# Scavenger receptor class B member 2 (SCARB2), Felis catus

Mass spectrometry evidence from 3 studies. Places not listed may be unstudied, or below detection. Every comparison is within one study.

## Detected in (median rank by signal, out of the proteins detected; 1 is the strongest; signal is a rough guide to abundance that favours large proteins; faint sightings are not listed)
* connective tissue [#990 of 1800 (1 study)]
* renal cortex [#1500 of 2600 (1 study)]
* renal medulla [#1600 of 2400 (1 study)]
* oocytes [#1800 of 3200 (1 study)]